== NCBP3 – Nuclear cap-binding protein subunit 3, Sus scrofa ==

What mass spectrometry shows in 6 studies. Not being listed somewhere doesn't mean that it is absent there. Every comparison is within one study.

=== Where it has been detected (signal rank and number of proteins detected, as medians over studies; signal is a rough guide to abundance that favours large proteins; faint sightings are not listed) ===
  granulosa cells  no. 1600 of 4300 (1 study)
  pancreatic ductal organoids  no. 3300 of 8300 (1 study)
  jejunum  no. 2100 of 3500 (1 study)
  ileum  no. 2300 of 3300 (1 study)
  pancreas  no. 3500 of 6500 (2 studies, 3300 to 3600)
  endometrium  no. 3200 of 5100 (1 study)